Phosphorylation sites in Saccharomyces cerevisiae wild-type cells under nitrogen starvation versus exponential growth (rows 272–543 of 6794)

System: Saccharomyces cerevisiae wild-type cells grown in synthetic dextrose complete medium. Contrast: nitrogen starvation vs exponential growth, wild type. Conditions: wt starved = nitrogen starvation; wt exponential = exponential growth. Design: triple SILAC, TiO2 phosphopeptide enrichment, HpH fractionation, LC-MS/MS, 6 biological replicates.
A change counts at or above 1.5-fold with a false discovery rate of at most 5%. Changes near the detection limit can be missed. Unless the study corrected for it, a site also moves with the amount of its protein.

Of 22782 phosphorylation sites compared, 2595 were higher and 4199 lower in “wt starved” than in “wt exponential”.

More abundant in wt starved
Gene	Residue	Accession	Description	Fold	q
MEP2	S460	P41948	Ammonium transporter MEP2	7.6-fold	1e-06
DED1	S539	P06634	ATP-dependent RNA helicase DED1	7.6-fold	1e-07
COT1	T206	P32798	Vacuolar zinc transporter COT1	7.5-fold	2e-07
YDR239C	S166	Q03780	Uncharacterized protein YDR239C	7.5-fold	1e-07
LDB19	T795	Q12502	Protein LDB19	7.5-fold	7e-06
TIF3	T366	P34167	Eukaryotic translation initiation factor 4B	7.5-fold	0.0008
MDG1	S291	P53885	Signal transduction protein MDG1	7.5-fold	3e-06
VNX1	T26	P42839	Low affinity vacuolar monovalent cation/H(+) antiporter	7.4-fold	3e-07
MAM3	S562	Q12296	Protein MAM3	7.4-fold	1e-07
ORM2	S29	Q06144	Protein ORM2	7.4-fold	0.0002
AGP1	T83	P25376	General amino acid permease AGP1	7.3-fold	0.006
BUD3	S1449	P25558	Bud site selection protein 3	7.3-fold	7e-05
YDL180W	T290	Q12301	Uncharacterized membrane protein YDL180W	7.3-fold	0.02
MEP2	T459	P41948	Ammonium transporter MEP2	7.2-fold	1e-05
HEH2	S243	Q03281	Inner nuclear membrane protein HEH2	7.2-fold	0.0001
AGP1	S2	P25376	General amino acid permease AGP1	7.1-fold	0.0002
PNS1	S54	Q12412	Protein PNS1	7.1-fold	3e-05
SEC7	S771	P11075	ADP-ribosylation factor guanine nucleotide-exchange factor SEC7	7.1-fold	2e-06
ACF4	S208	P47129	Assembly-complementing factor 4	7.1-fold	1e-07
YCR051W	S145	P25631	Ankyrin repeat-containing protein YCR051W	7.1-fold	2e-06
ATG39	S120	Q06159	Autophagy-related protein 39	7.1-fold	9e-05
TIF4632	S845	P39936	Eukaryotic initiation factor 4F subunit p130	7.1-fold	5e-06
VPS13	S450	Q07878	Intermembrane lipid transfer protein VPS13	7.1-fold	1e-07
LDB19	S798	Q12502	Protein LDB19	7.1-fold	1e-05
COY1	S566	P34237	Protein CASP	7-fold	2e-07
RGA1	S547	P39083	Rho-type GTPase-activating protein 1	7-fold	0.008
SWA2	T77	Q06677	Auxilin-like clathrin uncoating factor SWA2	7-fold	8e-05
TIF4632	S476	P39936	Eukaryotic initiation factor 4F subunit p130	6.9-fold	3e-07
VCX1	T9	Q99385	Vacuolar calcium ion transporter	6.9-fold	0.0001
KIN2	T1035	P13186	Serine/threonine-protein kinase KIN2	6.9-fold	2e-05
BUD9	S244	P53226	Bud site selection protein 9	6.8-fold	0.001
AGP1	S4	P25376	General amino acid permease AGP1	6.8-fold	7e-06
RGC1	S1059	Q06108	Regulator of the glycerol channel 1	6.8-fold	1e-07
CUZ1	S69	P53899	CDC48-associated ubiquitin-like/zinc finger protein 1	6.7-fold	0.007
VIP1	S1111	Q06685	Inositol hexakisphosphate and diphosphoinositol-pentakisphosphate kinase	6.7-fold	0.001
YBT1	S936	P32386	ATP-dependent bile acid permease	6.7-fold	3e-07
CYK3	S296	Q07533	Cytokinesis protein 3	6.7-fold	0.001
AZF1	S128	P41696	Transcription factor AZF1	6.6-fold	8e-06
VTC5	S338	P38966	Vacuole transporter chaperone complex subunit 5	6.6-fold	0.001
MET12	S359	P46151	Methylenetetrahydrofolate reductase 1	6.6-fold	1e-07
VPS34	S449	P22543	Phosphatidylinositol 3-kinase VPS34	6.6-fold	3e-05
GAT1	S262	P43574	Transcriptional regulatory protein GAT1	6.6-fold	9e-07
GCN4	S218	P03069	General control transcription factor GCN4	6.5-fold	1e-07
DUF1	S764	Q99247	DUB-associated factor 1	6.5-fold	0.001
YFR016C	S954	P43597	Uncharacterized protein YFR016C	6.4-fold	2e-07
AIM21	S256	P40563	Altered inheritance of mitochondria protein 21	6.4-fold	0.001
NPR1	S681	P22211	Nitrogen permease reactivator protein	6.4-fold	4e-07
DNF2	S414	Q12675	Phospholipid-transporting ATPase DNF2	6.4-fold	0.001
LDB19	S106	Q12502	Protein LDB19	6.4-fold	6e-06
ENB1	S7	Q08299	Siderophore iron transporter ENB1	6.3-fold	9e-07
SIP5	S450	P40210	Protein SIP5	6.3-fold	0.001
TCO89	S327	Q08921	Target of rapamycin complex 1 subunit TCO89	6.3-fold	9e-05
TY2B-LR1	S1163	P0C2J3	Transposon Ty2-LR1 Gag-Pol polyprotein	6.3-fold	0.001
MBF1	S19	O14467	Multiprotein-bridging factor 1	6.3-fold	5e-06
ATG20	T70	Q07528	Autophagy-related protein 20	6.2-fold	0.0001
PAR32	T51	Q12515	Protein PAR32	6.2-fold	0.0003
GCN4	S17	P03069	General control transcription factor GCN4	6.2-fold	2e-07
MDM36	S409	Q06820	Mitochondrial distribution and morphology protein 36	6.2-fold	5e-05
YHR097C	S221	P38809	Uncharacterized protein YHR097C	6.2-fold	0.007
VHC1	S975	P38329	Vacuolar cation-chloride cotransporter 1	6.2-fold	0.0006
VPS13	S442	Q07878	Intermembrane lipid transfer protein VPS13	6.1-fold	1e-06
BAP3	S9	P41815	Valine amino-acid permease	6.1-fold	0.02
RPS10B	S98	P46784	Small ribosomal subunit protein eS10B	6.1-fold	1e-07
YGR237C	S778	P50089	Uncharacterized protein YGR237C	6.1-fold	3e-06
RTS3	S238	P53289	Protein phosphatase type 2A regulatory subunit RTS3	6-fold	2e-07
BAP3	S8	P41815	Valine amino-acid permease	6-fold	0.002
MDV1	S557	P47025	Mitochondrial division protein 1	6-fold	4e-05
ATG26	S8	Q06321	Sterol 3-beta-glucosyltransferase	5.9-fold	0.0001
MDM36	S403	Q06820	Mitochondrial distribution and morphology protein 36	5.9-fold	0.0002
FAR8	S115	Q05040	Factor arrest protein 8	5.9-fold	0.01
MDM34	S406	P53083	Mitochondrial distribution and morphology protein 34	5.9-fold	0.004
TRS120	S362	Q04183	Trafficking protein particle complex II-specific subunit 120	5.8-fold	1e-07
MEP2	S490	P41948	Ammonium transporter MEP2	5.7-fold	0.009
ADE12	S122	P80210	Adenylosuccinate synthetase	5.7-fold	1e-05
PAR32	S60	Q12515	Protein PAR32	5.7-fold	2e-05
CUE5	S188	Q08412	Ubiquitin-binding protein CUE5	5.7-fold	1e-07
YMR124W	T10	P39523	Uncharacterized protein YMR124W	5.7-fold	0.0005
YLR257W	S236	Q06146	Uncharacterized protein YLR257W	5.6-fold	0.006
SIS2	S124	P36024	Phosphopantothenoylcysteine decarboxylase subunit SIS2	5.6-fold	1e-06
YLR036C	T9	Q07986	Uncharacterized protein YLR036C	5.6-fold	0.001
NNK1	S29	P36003	Nitrogen network kinase 1	5.6-fold	0.02
VAC14	S865	Q06708	Vacuole morphology and inheritance protein 14	5.6-fold	0.0002
GAP1	S72	P19145	General amino-acid permease GAP1	5.6-fold	0.001
VPS5	T182	Q92331	Vacuolar protein sorting-associated protein 5	5.6-fold	0.001
HOL1	S287	P53389	Protein HOL1	5.6-fold	4e-06
ALY1	S245	P36117	Arrestin-related trafficking adapter 6	5.6-fold	0.0009
KIN2	S888	P13186	Serine/threonine-protein kinase KIN2	5.5-fold	0.0003
YDR239C	S477	Q03780	Uncharacterized protein YDR239C	5.5-fold	1e-07
YBR287W	S228	P38355	Uncharacterized transporter YBR287W	5.5-fold	9e-07
HPC2	S229 and/or T231	Q01448	Histone promoter control protein 2	5.5-fold	0.007
VPS34	S438	P22543	Phosphatidylinositol 3-kinase VPS34	5.5-fold	0.001
WHI2	S341	P12611	Growth regulation protein	5.5-fold	3e-05
FUR4	S10	P05316	Uracil permease	5.5-fold	2e-06
DOT6	S282	P40059	Transcriptional regulatory protein DOT6	5.4-fold	1e-07
LDB19	S82	Q12502	Protein LDB19	5.4-fold	1e-05
ATG16	S144	Q03818	Autophagy protein 16	5.4-fold	2e-06
VTS1	S30	Q08831	RNA-binding protein VTS1	5.4-fold	4e-07
DUF1	S763	Q99247	DUB-associated factor 1	5.4-fold	0.0002
DED1	S535	P06634	ATP-dependent RNA helicase DED1	5.4-fold	1e-07
WHI2	T344	P12611	Growth regulation protein	5.3-fold	0.0008
TIF5	S203	P38431	Eukaryotic translation initiation factor 5	5.3-fold	0.001
PTC1	T13	P35182	Protein phosphatase 2C homolog 1	5.3-fold	2e-07
VNX1	T28	P42839	Low affinity vacuolar monovalent cation/H(+) antiporter	5.3-fold	0.003
SLH1	S273	P53327	RQC trigger complex helicase SLH1	5.3-fold	0.001
ATG13	S404	Q06628	Autophagy-related protein 13	5.3-fold	0.001
NUP1	T293	P20676	Nucleoporin NUP1	5.3-fold	0.001
YDR239C	S540	Q03780	Uncharacterized protein YDR239C	5.3-fold	0.001
VPS34	S445	P22543	Phosphatidylinositol 3-kinase VPS34	5.3-fold	4e-05
CDC33	S30	P07260	Eukaryotic translation initiation factor 4E	5.3-fold	2e-05
LEU1	S359	P07264	3-isopropylmalate dehydratase	5.3-fold	0.0009
BRR6	S7	P53062	Nucleus export protein BRR6	5.2-fold	2e-06
TCB3	S96	Q03640	Tricalbin-3	5.2-fold	0.001
GIP3	S103	Q03016	GLC7-interacting protein 3	5.2-fold	9e-05
DED1	S572	P06634	ATP-dependent RNA helicase DED1	5.2-fold	1e-07
TCB3	S97	Q03640	Tricalbin-3	5.2-fold	0.0002
PBP4	S22	Q07362	Protein PBP4	5.2-fold	1e-05
ISW1	T792	P38144	ISWI chromatin-remodeling complex ATPase ISW1	5.2-fold	1e-07
IRA2	S1007	P19158	Inhibitory regulator protein IRA2	5.2-fold	7e-05
LCB5	S171	Q06147	Sphingoid long chain base kinase 5	5.2-fold	2e-05
VPS28	S132	Q02767	Vacuolar protein sorting-associated protein 28	5.2-fold	1e-06
PWP1	S63	P21304	Periodic tryptophan protein 1	5.1-fold	8e-05
NUP2	S55	P32499	Nucleoporin NUP2	5.1-fold	0.001
BLM10	S35	P43583	Proteasome activator BLM10	5.1-fold	1e-06
GCS1	T170	P35197	ADP-ribosylation factor GTPase-activating protein GCS1	5.1-fold	2e-07
SIS2	T84	P36024	Phosphopantothenoylcysteine decarboxylase subunit SIS2	5.1-fold	6e-07
BET1	S56	P22804	Protein transport protein BET1	5.1-fold	0.001
YHR131C	S574	P38835	PH domain-containing protein YHR131C	5-fold	2e-07
PUT4	S96	P15380	Proline-specific permease	5-fold	0.0002
DNF2	S1542	Q12675	Phospholipid-transporting ATPase DNF2	5-fold	1e-07
YCT1	S12	Q12235	High affinity cysteine transporter	5-fold	2e-05
ADR1	S23	P07248	Regulatory protein ADR1	5-fold	0.001
PAB1	S119	P04147	Polyadenylate-binding protein, cytoplasmic and nuclear	5-fold	4e-07
LDB19	S241	Q12502	Protein LDB19	5-fold	1e-06
EFR3	S570	Q03653	Protein EFR3	5-fold	4e-07
ATG2	S249	P53855	Autophagy-related protein 2	5-fold	4e-06

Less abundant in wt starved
Gene	Site	Accession	Protein	Fold	q
SSN2	S359	P38931	Mediator of RNA polymerase II transcription subunit 13	7.5-fold	0.001
YER130C	S164	P39959	Zinc finger protein YER130C	7.5-fold	6e-06
GUS1	T472	P46655	Glutamate--tRNA ligase, cytoplasmic	7.5-fold	3e-07
PTK2	S104	P47116	Serine/threonine-protein kinase PTK2/STK2	7.5-fold	4e-07
MIG1	S310	P27705	Regulatory protein MIG1	7.5-fold	4e-05
GLN3	S273	P18494	Nitrogen regulatory protein GLN3	7.5-fold	1e-07
EAF1	S951	Q06337	Chromatin modification-related protein EAF1	7.4-fold	8e-07
TCO89	S762	Q08921	Target of rapamycin complex 1 subunit TCO89	7.4-fold	0.01
PIB2	T56	P53191	Glutamine sensor PIB2	7.4-fold	0.0001
GAL4	S712	P04386	Regulatory protein GAL4	7.4-fold	5e-05
CLN3	S564	P13365	G1/S-specific cyclin CLN3	7.4-fold	0.003
GLN3	S562	P18494	Nitrogen regulatory protein GLN3	7.4-fold	0.002
AVT4	S23	P50944	Vacuolar amino acid transporter 4	7.4-fold	3e-05
ARB1	T345	P40024	ABC transporter ATP-binding protein ARB1	7.3-fold	0.001
HLR1	S298	Q04429	Protein HLR1	7.3-fold	0.02
PFK26	S42	P40433	6-phosphofructo-2-kinase 1	7.3-fold	2e-05
REG1	S346	Q00816	Resistance to glucose repression protein 1	7.3-fold	0.001
GVP36	S20	P40531	Protein GVP36	7.3-fold	5e-05
SBE2	T294	P42223	Protein SBE2	7.3-fold	0.004
SAK1	S734	P38990	SNF1-activating kinase 1	7.3-fold	4e-06
TCO89	S43	Q08921	Target of rapamycin complex 1 subunit TCO89	7.3-fold	0.002
RTK1	S11	Q12100	Probable serine/threonine-protein kinase RTK1	7.2-fold	0.001
NOP56	S321	Q12460	Nucleolar protein 56	7.2-fold	1e-06
SKY1	S393	Q03656	Serine/threonine-protein kinase SKY1	7.2-fold	0.001
SAC7	S440	P17121	GTPase-activating protein SAC7	7.1-fold	0.0001
TCO89	S144	Q08921	Target of rapamycin complex 1 subunit TCO89	7.1-fold	4e-06
LSM4	S138	P40070	LSM complex subunit LSM4	7.1-fold	0.001
DUG1	S375	P43616	Cys-Gly metallodipeptidase DUG1	7.1-fold	0.001
SAK1	S732	P38990	SNF1-activating kinase 1	7.1-fold	5e-07
PIN4	S655	P34217	RNA-binding protein PIN4	7.1-fold	1e-07
MSA1	T397	Q08471	G1-specific transcription factors activator MSA1	7.1-fold	0.004
PMA1	S12	P05030	Plasma membrane ATPase 1	7.1-fold	0.007
PMA1	S17	P05030	Plasma membrane ATPase 1	7.1-fold	0.001
PLM2	S352	Q04383	Protein PLM2	7-fold	0.0003
PCL1	S198	P24867	PHO85 cyclin-1	7-fold	6e-05
HAL5	S353	P38970	Serine/threonine-protein kinase HAL5	7-fold	8e-05
NNK1	S686	P36003	Nitrogen network kinase 1	7-fold	0.0002
YAT2	S785	P40017	Carnitine O-acetyltransferase YAT2	7-fold	1e-05
SFP1	S209	P32432	Transcription factor SFP1	7-fold	0.002
PIN4	S638	P34217	RNA-binding protein PIN4	7-fold	1e-07
STE3	S445	P06783	Pheromone a factor receptor	6.9-fold	7e-05
NOP13	S378	P53883	Nucleolar protein 13	6.9-fold	1e-07
PIB2	S132 and/or S135	P53191	Glutamine sensor PIB2	6.8-fold	0.006
TCO89	T56	Q08921	Target of rapamycin complex 1 subunit TCO89	6.8-fold	0.0003
PPQ1	S211	P32945	Serine/threonine-protein phosphatase PPQ	6.8-fold	0.001
HLR1	S232	Q04429	Protein HLR1	6.7-fold	0.04
HAA1	S248	Q12753	Transcriptional activator HAA1	6.7-fold	1e-06
MMR1	S37	Q06324	Mitochondrial MYO2 receptor-related protein 1	6.7-fold	1e-06
YGR021W	S17	P53212	Probable transcriptional regulatory protein HAH1	6.7-fold	0.0004
GIC2	S204	Q06648	GTPase-interacting component 2	6.7-fold	0.0001
VMA1	S269	P17255	V-type proton ATPase catalytic subunit A	6.7-fold	2e-06
RRM3	S216	P38766	ATP-dependent DNA helicase RRM3	6.7-fold	0.0002
SAK1	S100	P38990	SNF1-activating kinase 1	6.7-fold	2e-06
NSR1	S388	P27476	Nuclear localization sequence-binding protein	6.7-fold	1e-06
MHP1	S176	P43638	MAP-homologous protein 1	6.7-fold	3e-05
PTK2	S15	P47116	Serine/threonine-protein kinase PTK2/STK2	6.7-fold	9e-05
STB3	S248	Q12427	Protein STB3	6.6-fold	0.0008
TCO89	S10	Q08921	Target of rapamycin complex 1 subunit TCO89	6.6-fold	0.001
MMR1	S16	Q06324	Mitochondrial MYO2 receptor-related protein 1	6.6-fold	3e-07
ECM21	T135	P38167	Protein ECM21	6.6-fold	0.0003
TYE7	T233	P33122	Transcription factor TYE7	6.6-fold	4e-05
NPR1	S241	P22211	Nitrogen permease reactivator protein	6.6-fold	0.004
RTN2	S242	Q12443	Reticulon-like protein 2	6.6-fold	0.001
SKY1	S427	Q03656	Serine/threonine-protein kinase SKY1	6.6-fold	5e-07
NUT2	S75	Q06213	Mediator of RNA polymerase II transcription subunit 10	6.5-fold	0.001
CLG1	S431	P35190	PHO85 cyclin CLG1	6.5-fold	0.0006
PEP5	T608	P12868	E3 ubiquitin-protein ligase PEP5	6.5-fold	4e-06
PIB2	S96	P53191	Glutamine sensor PIB2	6.5-fold	0.0003
YLR049C	S75	Q12110	Uncharacterized protein YLR049C	6.5-fold	0.007
MMR1	S3	Q06324	Mitochondrial MYO2 receptor-related protein 1	6.5-fold	2e-07
MMR1	S414	Q06324	Mitochondrial MYO2 receptor-related protein 1	6.4-fold	2e-07
ATG13	T351	Q06628	Autophagy-related protein 13	6.4-fold	0.0002
HCR1	T223	Q05775	Eukaryotic translation initiation factor 3 subunit J	6.4-fold	4e-06
PMA1	S7	P05030	Plasma membrane ATPase 1	6.4-fold	0.003
MIG1	S311	P27705	Regulatory protein MIG1	6.4-fold	0.0008
SEC16	S2150	P48415	COPII coat assembly protein SEC16	6.4-fold	8e-07
SRS2	T935	P12954	ATP-dependent DNA helicase SRS2	6.4-fold	2e-07
TCO89	S120	Q08921	Target of rapamycin complex 1 subunit TCO89	6.4-fold	0.02
BIR1	S821	P47134	Chromosomal passenger complex protein BIR1	6.3-fold	0.008
UTR1	S59	P21373	NAD(+) kinase	6.3-fold	0.0004
AFT1	S579	P22149	Iron-regulated transcriptional activator AFT1	6.3-fold	0.009
STP2	S426	P38704	Transcription factor STP2	6.3-fold	3e-05
BAG7	S26	Q12128	Rho-GTPase-activating protein BAG7	6.3-fold	0.04
CLN1	S4	P20437	G1/S-specific cyclin CLN1	6.3-fold	0.0004
TDA1	T524	Q03533	Serine/threonine-protein kinase TDA1	6.3-fold	0.001
SKY1	S4	Q03656	Serine/threonine-protein kinase SKY1	6.3-fold	7e-06
ATP3	S7	P38077	ATP synthase subunit gamma, mitochondrial	6.3-fold	7e-06
YAT2	S786	P40017	Carnitine O-acetyltransferase YAT2	6.3-fold	4e-06
BTN2	S29	P53286	Protein BTN2	6.3-fold	0.009
RLM1	T503	Q12224	Transcription factor RLM1	6.2-fold	8e-06
HEL2	S557	Q05580	E3 ubiquitin-protein ligase HEL2	6.2-fold	1e-05
CDC6	T23	P09119	Cell division control protein 6	6.2-fold	7e-05
CBF1	T161	P17106	Centromere-binding protein 1	6.2-fold	2e-05
TAE1	S55	P38340	Alpha N-terminal protein methyltransferase 1	6.2-fold	0.02
PCL2	S248	P25693	PHO85 cyclin-2	6.2-fold	4e-06
VHC1	S897	P38329	Vacuolar cation-chloride cotransporter 1	6.2-fold	6e-07
SKY1	S432	Q03656	Serine/threonine-protein kinase SKY1	6.1-fold	5e-06
MIX17	S8	Q03667	Mitochondrial intermembrane space cysteine motif-containing protein MIX17	6.1-fold	2e-06
MSB1	T822	P21339	Morphogenesis-related protein MSB1	6.1-fold	3e-05
HCM1	S471	P25364	Forkhead transcription factor HCM1	6.1-fold	3e-06
IRA1	S395	P18963	Inhibitory regulator protein IRA1	6.1-fold	0.0004
MRPL33	S74	P20084	Large ribosomal subunit protein uL30m	6.1-fold	0.005
CLB6	S6	P32943	S-phase entry cyclin-6	6.1-fold	0.0005
EAP1	S281	P36041	Protein EAP1	6.1-fold	1e-07
SRM1	S136	P21827	Guanine nucleotide exchange factor SRM1	6.1-fold	2e-06
YPK3	T107	P38070	Serine/threonine-protein kinase YPK3	6.1-fold	5e-06
GYP5	S370	Q12344	GTPase-activating protein GYP5	6.1-fold	0.001
SLX9	T62	P53251	Ribosome biogenesis protein SLX9	6.1-fold	0.002
HCM1	T460	P25364	Forkhead transcription factor HCM1	6-fold	3e-05
TAT1	T579	P38085	Valine/tyrosine/tryptophan amino-acid permease 1	6-fold	2e-07
HXT3	S26	P32466	Low-affinity glucose transporter HXT3	6-fold	0.0002
NNK1	S426	P36003	Nitrogen network kinase 1	6-fold	4e-06
BSP1	S181	Q06604	F-actin capping regulator BSP1	6-fold	0.001
VTC3	T183	Q02725	Vacuolar transporter chaperone 3 complex subunit 3	6-fold	3e-07
CAJ1	S266	P39101	Protein CAJ1	6-fold	4e-07
CLN1	S506	P20437	G1/S-specific cyclin CLN1	6-fold	2e-05
HCM1	S508	P25364	Forkhead transcription factor HCM1	5.9-fold	5e-06
PEX29	S72	Q03370	Peroxisomal membrane protein PEX29	5.9-fold	0.0002
ACP1	S24	P32463	Acyl carrier protein, mitochondrial	5.9-fold	0.007
PIB2	S268	P53191	Glutamine sensor PIB2	5.9-fold	0.0003
NPR1	S137	P22211	Nitrogen permease reactivator protein	5.9-fold	0.002
MSA1	T292	Q08471	G1-specific transcription factors activator MSA1	5.9-fold	6e-05
SPT23	S827	P35210	Protein SPT23	5.9-fold	0.001
IRA2	S995	P19158	Inhibitory regulator protein IRA2	5.9-fold	0.0001
RTC1	S86	Q08281	Restriction of telomere capping protein 1	5.9-fold	9e-05
IST1	S244	P53843	Vacuolar protein sorting-associated protein IST1	5.8-fold	3e-07
SIZ1	S811	Q04195	E3 SUMO-protein ligase SIZ1	5.8-fold	9e-06
TIF4632	T156	P39936	Eukaryotic initiation factor 4F subunit p130	5.8-fold	0.0001
STB3	T336	Q12427	Protein STB3	5.8-fold	4e-06
CLN2	S3	P20438	G1/S-specific cyclin CLN2	5.8-fold	2e-05
BCK1	S906	Q01389	Serine/threonine-protein kinase BCK1/SLK1/SSP31	5.8-fold	0.0009
CLN1	S535	P20437	G1/S-specific cyclin CLN1	5.8-fold	2e-06
PRE2	S9	P30656	Proteasome subunit beta type-5	5.7-fold	0.001
STB3	S235	Q12427	Protein STB3	5.7-fold	0.009
AQY3	S98	P43549	Aquaglycerol porin AQY3	5.7-fold	5e-05
KOG1	S491	P38873	Target of rapamycin complex 1 subunit KOG1	5.7-fold	7e-06
FCY21	S43	P40039	Purine-cytosine permease FCY21	5.7-fold	3e-07